## TP53RK (TP53 regulating kinase) in Sus scrofa

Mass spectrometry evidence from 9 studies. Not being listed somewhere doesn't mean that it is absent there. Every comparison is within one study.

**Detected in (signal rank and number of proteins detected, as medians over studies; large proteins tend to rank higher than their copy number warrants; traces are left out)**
pancreas — rank 1500 of 6900 (1 study)
pituitary gland — rank 1700 of 6400 (1 study)
peripheral blood mononuclear cells — rank 1600 of 2800 (1 study)
jejunum — rank 1800 of 3500 (1 study)
kidney — rank 2000 of 3300 (1 study)
right atrium — rank 2500 of 5200 (1 study)
left atrium — rank 2500 of 5200 (1 study)
lung — rank 2900 of 6100 (1 study)
right ventricle — rank 2600 of 5000 (1 study)
left ventricle — rank 2700 of 5000 (1 study)
longissimus dorsi muscle — rank 2800 of 5100 (1 study)
pancreatic ductal organoids — rank 4400 of 8300 (1 study)